# MIP08535 (SCP domain-containing protein), Drosophila melanogaster

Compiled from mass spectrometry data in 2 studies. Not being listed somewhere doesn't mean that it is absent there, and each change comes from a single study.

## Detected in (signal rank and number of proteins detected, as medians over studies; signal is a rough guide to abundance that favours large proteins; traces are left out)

testis; no. 3200 of 5700 (1 study)

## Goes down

P. entomophila infection (6 h) vs uninfected [dissected guts of adult male Drosophila melanogaster]: quantified only in male uninfected (n=5)
P. entomophila infection (16 h) vs uninfected [dissected guts of adult male Drosophila melanogaster]: quantified only in male uninfected (n=5)